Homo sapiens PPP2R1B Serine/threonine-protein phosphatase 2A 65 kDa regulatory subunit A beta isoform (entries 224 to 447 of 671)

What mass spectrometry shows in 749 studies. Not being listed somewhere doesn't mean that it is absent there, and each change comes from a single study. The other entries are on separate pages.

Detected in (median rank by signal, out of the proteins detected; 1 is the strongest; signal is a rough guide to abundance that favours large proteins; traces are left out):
• NCI-H1650 cells | rank 1800 of 3300 (1 study)
• Hs 578T cells | rank 2400 of 5500 (1 study)
• iPSC-derived midbrain dopaminergic neurons | rank 2600 of 6800 (2 studies, 1000 to 4200)
• hTERT RPE-1 cells | rank 2800 of 7800 (2 studies, 2500 to 3100)
• N/TERT keratinocytes | rank 2200 of 4700 (1 study)
• pancreatic duct-like organoids | rank 2300 of 5000 (2 studies, 1900 to 2600)
• HT-29 cells | rank 2800 of 7500 (5 studies, 2200 to 4100)
• ovarian clear cell carcinoma cells | rank 2500 of 6100 (1 study)
• bile duct | rank 2200 of 4600 (1 study)
• heart left ventricle | rank 1600 of 2500 (1 study)
• OV231 cells | rank 2700 of 7200 (1 study)
• BeWo b30 cells | rank 2000 of 4000 (1 study)
• dermal lymphatic endothelial cells | rank 2200 of 4600 (1 study)
• Kasumi-1 cells | rank 2300 of 5200 (2 studies, 1700 to 2900)
• SW620 cells | rank 2600 of 6700 (4 studies, 2100 to 3200)
• HPAF-II cells | rank 2000 of 3800 (2 studies, 1800 to 2200)
• HCT116 cells | rank 2500 of 5900 (26 studies, middle half 2200 to 2700)
• A549-ACE2 cells (Homo sapiens with Severe acute respiratory syndrome coronavirus 2) | rank 2500 of 5700 (2 studies, 1800 to 3100)
• SUM159PT cells | rank 2400 of 5600 (5 studies, 1800 to 4400)
• HaCaT cells (Homo sapiens with Human alphaherpesvirus 1) | rank 2500 of 5800 (1 study)
• Huh-7 Lunet cells | rank 1700 of 2700 (1 study)
• EGI-1 cells | rank 2500 of 5800 (1 study)
• Expi293F cells | rank 1900 of 3400 (1 study)
• NB4 cells | rank 2300 of 4900 (2 studies, 2100 to 2600)
• 22Rv1 cells | rank 2400 of 5100 (8 studies, middle half 2200 to 2900)
• MDA-MB-231 cells | rank 2400 of 5100 (23 studies, middle half 1800 to 2900)
• pancreas | rank 2500 of 5500 (2 studies, 2300 to 2700)
• Flp-In 293 cells | rank 2900 of 7700 (1 study)
• HK-2 cells | rank 2300 of 4600 (2 studies, 2200 to 2300)
• low-density neutrophils | rank 1900 of 3200 (1 study)
• OCI-AML5 cells | rank 2600 of 5900 (1 study)
• 1BR3-hTERT cells | rank 2900 of 7400 (1 study)
• SK-MEL-28 cells | rank 3500 of 11000 (1 study)
• keratinocytes | rank 2200 of 4200 (5 studies, 1800 to 2300)
• PC-3 cells | rank 2800 of 6900 (7 studies, 2200 to 4100)
• WPMY-1 cells | rank 1900 of 3100 (1 study)
• iPSC-derived cardiac cells | rank 2800 of 6800 (1 study)
• T47D cells | rank 2500 of 5200 (6 studies, 1500 to 4100)
• endometrium | rank 2200 of 4000 (1 study)
• HCC1937 cells | rank 2200 of 4100 (1 study)
• U937 cells | rank 2500 of 5400 (6 studies, 1500 to 2800)
• LP-1 cells | rank 3100 of 8100 (1 study)
• neutrophils | rank 2000 of 3200 (3 studies, 1700 to 2700)
• Merkel cell carcinoma xenograft tumor (Homo sapiens with Mus musculus) | rank 3600 of 11000 (1 study)
• KYSE-270 cells | rank 3200 of 8300 (1 study)
• OE19 cells | rank 2000 of 3200 (1 study)
• SaOS-2 cells | rank 2900 of 7000 (1 study)
• RPE1 cells | rank 2100 of 3800 (2 studies, 1700 to 2600)
• stem cell-derived cerebral organoids | rank 2600 of 5600 (1 study)
• KG-1 cells | rank 2700 of 6000 (1 study)
• SK-BR-3 cells | rank 2600 of 5600 (1 study)
• iPSC-derived neurons | rank 2800 of 6300 (4 studies, 1500 to 5400)
• NCI-H1975 cells | rank 3100 of 7900 (1 study)
• OCI-AML3 cells | rank 2300 of 4300 (3 studies, 2200 to 2500)
• pancreatic cancer cell lines | rank 2100 of 3500 (1 study)
• HPNE cells | rank 2500 of 4900 (1 study)
• stem cell-derived islets | rank 2400 of 4700 (1 study)
• OPM-2 cells | rank 3200 of 8100 (1 study)
• OE33 cells | rank 2600 of 5500 (1 study)
• H441 cells | rank 3200 of 7700 (2 studies, 2800 to 3500)
• SH-SY5Y cells | rank 3300 of 8400 (9 studies, middle half 2300 to 3700)
• colon cancer cells | rank 2800 of 6100 (1 study)
• GAMG cells | rank 3000 of 7000 (2 studies, 2900 to 3100)
• HGEK-16 gingival keratinocytes (Homo sapiens with Aggregatibacter aphrophilus) | rank 2100 of 3300 (1 study)
• HFFF2 cells (Homo sapiens with Human betaherpesvirus 5) | rank 3000 of 6800 (1 study)
• iPSC-derived cardiomyocytes | rank 2900 of 6400 (4 studies, 1500 to 4400)
• H4 neuroglioma cells | rank 2100 of 3500 (1 study)
• mature monocyte-derived dendritic cells | rank 2200 of 3800 (1 study)
• SK-N-BE(2)-C cells | rank 2500 of 4700 (1 study)
• SNU-C5 cells (Homo sapiens with Escherichia coli) | rank 3500 of 9100 (1 study)
• BT40 cells | rank 2500 of 4600 (1 study)
• HGEK-16 gingival keratinocytes (Homo sapiens with Aggregatibacter aphrophilus with Aggregatibacter actinomycetemcomitans) | rank 2100 of 3300 (1 study)
• CD8+ T cells | rank 2000 of 2900 (1 study)
• ERα-CALUX cells | rank 2500 of 4700 (1 study)
• Hep3B2.1-7 cells | rank 3000 of 6600 (1 study)
• OCI-AML2 cells | rank 2700 of 5200 (2 studies, 2600 to 2700)
• HK-2 cells (Homo sapiens with Severe acute respiratory syndrome coronavirus 2) | rank 2400 of 4300 (1 study)
• bone marrow plasma cells | rank 2800 of 5900 (1 study)
• HUVEC-CS cells | rank 2800 of 5900 (1 study)
• LM3 cells | rank 2700 of 5300 (1 study)
• HGEK-16 gingival keratinocytes (Homo sapiens with Aggregatibacter actinomycetemcomitans) | rank 2100 of 3300 (1 study)
• EOL-1 cells | rank 2800 of 5900 (1 study)
• SET-2 cells | rank 2900 of 5900 (1 study)
• HCT-15 cells | rank 2800 of 5900 (2 studies, 1700 to 4000)
• SW1463 cells | rank 3500 of 8600 (1 study)
• NCI-H2030 cells | rank 3000 of 6500 (2 studies, 1800 to 4200)
• endothelial colony forming cells | rank 3400 of 8300 (1 study)
• induced hepatocytes | rank 2900 of 5900 (1 study)
• pancreatic cancer cells | rank 3200 of 7000 (2 studies, 1400 to 4900)
• dermal microvascular endothelial cells | rank 3100 of 6700 (2 studies, 2700 to 3500)
• bladder cancer cell lines | rank 2600 of 4900 (1 study)
• bone marrow mesenchymal stem cells | rank 3200 of 7100 (1 study)
• thymus | rank 2100 of 3100 (1 study)
• ABC-1 cells | rank 2200 of 3300 (1 study)
• LNCaP AI cells | rank 3100 of 6700 (1 study)
• NIH:OVCAR-3 cells | rank 2700 of 4900 (1 study)
• giant cell tumor of bone cells | rank 3200 of 7000 (1 study)
• U1 cells (Homo sapiens with Human immunodeficiency virus 1) | rank 3100 of 6400 (1 study)
• SKOV3-IP1 cells | rank 3000 of 6300 (1 study)
• CD4+ T cells | rank 3400 of 7700 (2 studies, 1900 to 4900)
• HGEK-16 gingival keratinocytes | rank 2100 of 3100 (1 study)
• monocyte-derived macrophages | rank 3100 of 6300 (2 studies, 2100 to 4000)
• liver | rank 2900 of 5600 (8 studies, middle half 2300 to 3300)
• HepG2 cells | rank 3200 of 7000 (16 studies, middle half 2500 to 3600)
• HUVEC | rank 3400 of 7500 (4 studies, 2500 to 5000)
• SNU-C5 cells | rank 3500 of 8000 (1 study)
• MEL202 R625G-DEG cells | rank 3500 of 7900 (1 study)
• ChiPS4 cells | rank 2400 of 3900 (1 study)
• Flp-In T-REx 293 cells | rank 3600 of 8300 (1 study)
• HepAD38 cells | rank 2600 of 4400 (1 study)
• MD55A3 cells | rank 3400 of 7700 (1 study)
• A549 cells | rank 3200 of 6700 (18 studies, middle half 2800 to 3900)
• glioblastoma stem cells | rank 2300 of 3400 (1 study)
• VL-17A cells | rank 3100 of 6100 (1 study)
• AC16 cells | rank 3200 of 6500 (2 studies, 2600 to 3700)
• urothelial tumor cells | rank 2400 of 3700 (1 study)
• H1299 cells | rank 3400 of 7500 (2 studies, 2200 to 4700)
• induced regulatory T cells | rank 2300 of 3500 (1 study)
• intestinal epithelial cell monolayers | rank 2900 of 5500 (1 study)
• glioma stem cells | rank 3300 of 7000 (3 studies, 2400 to 3500)
• WM239A cells | rank 3400 of 7200 (1 study)
• T-REx-293 cells | rank 3300 of 7100 (2 studies, 2200 to 4400)
• DKFZ-BT40 cells | rank 3000 of 5600 (1 study)
• EBC-1 cells | rank 2800 of 5000 (2 studies, 1900 to 3800)
• DKFZ-BT66 cells | rank 3000 of 5700 (1 study)
• iPSC-derived cardiomyocyte differentiation culture | rank 2600 of 4400 (1 study)
• A-498 cells | rank 3400 of 7400 (1 study)
• pelvis | rank 2900 of 5400 (1 study)
• leukemic stem/progenitor cells | rank 3500 of 7800 (1 study)
• organotypic epidermis | rank 3300 of 6700 (1 study)
• Burkitt lymphoma tumor | rank 2800 of 4900 (1 study)
• OVSAHO cells | rank 2800 of 5000 (1 study)
• HT-1080 cells | rank 2900 of 5000 (5 studies, 2300 to 4400)
• induced neurons | rank 3500 of 7600 (3 studies, 470 to 5100)
• A431/CCKBR cells | rank 2400 of 3500 (1 study)
• skin | rank 2400 of 3400 (1 study)
• LNCaP cells | rank 3300 of 6400 (4 studies, 2200 to 3900)
• KM12C cells | rank 3400 of 6800 (1 study)
• peripheral blood mononuclear cells | rank 3200 of 6100 (2 studies, 2700 to 3700)
• MCF7 and T47D cells | rank 3500 of 7400 (1 study)
• TEX cells | rank 3400 of 6800 (1 study)
• THP-1 macrophages | rank 3100 of 5500 (4 studies, 2600 to 4300)
• MOLM-13 cells | rank 3200 of 5800 (3 studies, 2100 to 3200)
• CD8+ CAR-T cells | rank 3300 of 6400 (1 study)
• pericytes (Homo sapiens with Human immunodeficiency virus 1 with Severe acute respiratory syndrome coronavirus 2) | rank 3400 of 6500 (1 study)
• vertebra | rank 3200 of 5700 (1 study)
• PEO1 cells | rank 3300 of 6300 (1 study)
• T cells | rank 2600 of 3700 (5 studies, 1600 to 2900)
• 451Lu cells | rank 2700 of 4000 (1 study)
• foreskin fibroblasts | rank 3600 of 7200 (1 study)
• Calu-3 cells (Homo sapiens with Severe acute respiratory syndrome coronavirus 2) | rank 3700 of 7400 (2 studies, 2300 to 5100)
• myotubes | rank 3000 of 4800 (1 study)
• MDA-MB-415 cells | rank 2700 of 4000 (1 study)
• colorectal tumor | rank 4300 of 10000 (1 study)
• astrocytes (Homo sapiens with Human immunodeficiency virus 1 with Severe acute respiratory syndrome coronavirus 2) | rank 3200 of 5600 (1 study)
• SCC13 cells | rank 2900 of 4400 (1 study)
• colorectal adenoma | rank 3100 of 5200 (2 studies, 2900 to 3400)
• kidney tubular epithelial cells | rank 4200 of 9200 (1 study)
• NCI-H660 cells | rank 4200 of 9500 (1 study)
• BT-474 cells | rank 3400 of 6100 (3 studies, 2300 to 3500)
• gastric cancer cell lines | rank 3800 of 7500 (1 study)
• CD4+ CAR-T cells | rank 3100 of 5100 (1 study)
• mesenchymal stem cells | rank 3700 of 6900 (2 studies, 3500 to 3800)
• hepatocytes | rank 3200 of 5200 (2 studies, 3000 to 3300)
• mobilized peripheral blood CD34+ cells | rank 4000 of 8300 (1 study)
• pericytes (Homo sapiens with Severe acute respiratory syndrome coronavirus 2) | rank 3600 of 6500 (1 study)
• NCI-H23 cells | rank 3500 of 6100 (2 studies, 2200 to 4700)
• IMR-90 cells | rank 3800 of 7500 (1 study)
• astrocytes (Homo sapiens with Severe acute respiratory syndrome coronavirus 2) | rank 3300 of 5600 (1 study)
• MV4-11 cells | rank 3600 of 6700 (4 studies, 2200 to 4600)
• lentoid bodies | rank 4200 of 8700 (1 study)
• colon organoids | rank 3900 of 7500 (1 study)
• MRC-5 cells | rank 3100 of 4700 (2 studies, 2200 to 3900)
• lung endothelial cells | rank 4100 of 8500 (1 study)
• MCF-7 cells | rank 3900 of 7400 (11 studies, middle half 3000 to 4400)
• iPSC-derived neuronal cells | rank 3900 of 7600 (1 study)
• A375 cells | rank 3600 of 6000 (12 studies, middle half 2200 to 3800)
• NCI-H292 cells | rank 3500 of 6000 (1 study)
• osteoblasts | rank 3800 of 7100 (1 study)
• exocrine pancreas parenchyma | rank 3500 of 5900 (1 study)
• 143B cells | rank 3100 of 4500 (1 study)
• brain endothelial cells | rank 4200 of 8500 (1 study)
• DAOY cells | rank 3500 of 5900 (2 studies, 2700 to 4300)
• KM12SM cells | rank 3800 of 6700 (1 study)
• mesangial cells | rank 3800 of 6800 (1 study)
• lung | rank 4300 of 8800 (3 studies, 1400 to 4500)
• primary hepatocytes | rank 3400 of 5400 (2 studies)
• AMO-1 cells | rank 3400 of 5300 (1 study)
• low-grade serous ovarian carcinoma cell lines | rank 3400 of 5500 (1 study)
• ES-2 cells | rank 3200 of 4800 (1 study)
• cerebral organoids | rank 3600 of 6100 (2 studies, 2800 to 4500)
• Capan-2 cells | rank 3300 of 4900 (1 study)
• kidney endothelial cells | rank 4300 of 8500 (1 study)
• HEK293 Flp-In cells | rank 4300 of 8400 (1 study)
• vertebra bone marrow | rank 3500 of 5400 (1 study)
• skull | rank 3400 of 5100 (1 study)
• glioblastoma cells | rank 3400 of 5400 (4 studies, 1300 to 5600)
• trophectoderm-like cells | rank 4400 of 8600 (1 study)
• aortic smooth muscle cells | rank 3400 of 5300 (1 study)
• bone marrow mesenchymal stromal cells | rank 3600 of 5800 (1 study)
• kidney | rank 3800 of 6400 (1 study)
• RPMI-8226 cells | rank 3800 of 6200 (2 studies, 3100 to 4400)
• KM12L4a cells | rank 3600 of 5600 (1 study)
• MRC-5 cells (Homo sapiens with Simian adenovirus Y25 with Severe acute respiratory syndrome coronavirus 2) | rank 3700 of 5900 (1 study)
• HCCLM3 cells | rank 3700 of 5800 (1 study)
• jejunal enteroids | rank 3900 of 6700 (1 study)
• A549 cells (Homo sapiens with Influenza B virus) | rank 3500 of 5300 (1 study)
• Panc 10.05 cells | rank 3600 of 5500 (1 study)
• A549-hACE2 cells (Homo sapiens with Severe acute respiratory syndrome coronavirus 2) | rank 4000 of 6700 (1 study)
• luminal progenitor cells | rank 3700 of 5800 (1 study)
• A375R cells | rank 3700 of 5600 (1 study)
• aortic endothelial cells | rank 4500 of 8600 (1 study)
• blood outgrowth endothelial cells | rank 4500 of 8300 (1 study)
• prostate cancer cells | rank 4800 of 9600 (1 study)
• HFF-1 cells | rank 4100 of 7200 (2 studies, 3500 to 4800)
• cardiac endothelial cells | rank 4500 of 8400 (1 study)
• umbilical vein endothelial cells | rank 3800 of 5900 (3 studies, 2900 to 3900)
• transplanted colon organoids | rank 4000 of 6700 (1 study)
• pelvis bone marrow | rank 3700 of 5500 (1 study)
• A549-hACE2 cells | rank 4100 of 6700 (1 study)
• pericytes | rank 4000 of 6500 (1 study)
• liver sinusoidal endothelial cells | rank 4100 of 6800 (1 study)
• THP-1 macrophages (Homo sapiens with Vaccinia virus) | rank 4200 of 7200 (1 study)
• IGROV1 cells | rank 3600 of 5200 (1 study)